Title: Complexin-3 (Cplx3) in Mus musculus

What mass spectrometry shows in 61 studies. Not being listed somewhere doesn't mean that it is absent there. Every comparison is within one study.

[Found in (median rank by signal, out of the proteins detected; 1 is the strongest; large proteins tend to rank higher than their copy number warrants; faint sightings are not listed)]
* retina  no. 280 of 3100 (13 studies, middle half 250 to 660)
* cone photoreceptors  no. 330 of 1100 (1 study)
* neural retina  no. 800 of 6200 (2 studies, 590 to 1000)
* cortex  no. 1400 of 6700 (1 study)
* corpus callosum  no. 1600 of 4500 (1 study)
* pelvis  no. 2000 of 6100 (1 study)
* prefrontal cortex  no. 2300 of 6200 (3 studies, 1900 to 2400)
* cerebral cortex  no. 2500 of 6700 (8 studies, middle half 2400 to 2800)
* motor cortex  no. 1400 of 2100 (1 study)
* brain  no. 2700 of 5800 (20 studies, middle half 2100 to 3500)
* forearm bone  no. 2900 of 6400 (1 study)
* femur  no. 2900 of 6200 (1 study)
* hippocampus  no. 3000 of 5300 (9 studies, middle half 2600 to 3200)
* striatum  no. 4000 of 7700 (2 studies, 3400 to 4600)
* thalamus  no. 4700 of 8800 (1 study)
* cortical neurons  no. 4800 of 8600 (1 study)

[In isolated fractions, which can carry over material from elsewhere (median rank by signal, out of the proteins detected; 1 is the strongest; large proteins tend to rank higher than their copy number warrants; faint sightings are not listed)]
* cerebral cortex, synaptoneurosomes  no. 2600 of 8600 (1 study)

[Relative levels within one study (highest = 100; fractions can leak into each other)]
* cerebral cortex 100, hippocampus 33
* brain 100, liver 15, kidney 12
* frontal cortex 100, hippocampus 57, striatum 46, tectum 41, down to cerebellum 12
* cone photoreceptors 100, retina 22

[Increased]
* brain of C57BL/6J mice; 4 weeks vs 1 week of age: 4.9-fold (n=9)

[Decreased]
* primary cortical neurons cultured from E16.5 C57BL/6 mouse embryos; NMDA-induced chemical LTD vs untreated: 1.4-fold (n=4)
* peptidisc membrane protein library from liver of mice; high-fat diet with ethanol in drinking water vs untreated: 1.6-fold (n=3)

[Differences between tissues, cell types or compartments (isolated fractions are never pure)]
* Mus musculus; isolated brain endothelial cells vs full brain tissue: quantified only in Full brain (n=4)
* Mus musculus; cerebellum vs frontal cortex: 8.3-fold lower (n=8)
* Mus musculus; hippocampus vs cerebral cortex: 4.6-fold lower (n=16)
* Mus musculus; kidney vs brain: 8.2-fold lower (n=2)
* Mus musculus; liver vs brain: 6.9-fold lower (n=2)
* Mus musculus membranes; lung vs liver: 2.9-fold lower (n=3)